WDR90 (WD repeat-containing protein 90), Homo sapiens

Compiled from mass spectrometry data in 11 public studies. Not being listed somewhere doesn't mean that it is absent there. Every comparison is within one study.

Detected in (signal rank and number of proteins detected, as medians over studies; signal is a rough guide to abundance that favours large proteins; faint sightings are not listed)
* BEAS-2B cells; rank 580 of 970 (1 study)
* hCMEC/D3 cells; rank 1600 of 3200 (1 study)
* D283 Med cells; rank 3800 of 9600 (1 study)
* 22Rv1 cells; rank 2800 of 5100 (1 study)

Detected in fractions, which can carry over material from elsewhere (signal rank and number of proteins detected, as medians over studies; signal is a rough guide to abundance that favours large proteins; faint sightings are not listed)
* glioblastoma cells, mitochondria-associated membranes; rank 120 of 7500 (1 study)
* KE-37 cells, centrosomes; rank 710 of 3000 (1 study)

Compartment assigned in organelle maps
* centrosome; HEK293 cells

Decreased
* compound T (48 h) vs DMSO [human LNCaP cells]: 2.4x (n=3)

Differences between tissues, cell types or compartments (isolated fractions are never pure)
* FOXJ1-positive vs FOXJ1-negative epithelium [laser-microdissected epithelial cells from human fallopian tube lesions and high-grade serous carcinoma]: 2x higher (n=25)

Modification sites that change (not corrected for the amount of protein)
* S1046 phosphorylation (Q96KV7): 10% serum (10 min) vs untreated [human BT-474 cells]: 10x higher (n=4)
* S1046 phosphorylation (Q96KV7): MRTX1257 (72 h) vs DMSO [human NCI-H358 lung cancer cells]: 1.4x higher (n=4)
* S1046 phosphorylation (Q96KV7): additional 10% serum (10 min) vs untreated [human SU-DHL-4 cells]: 3.4x lower (n=4)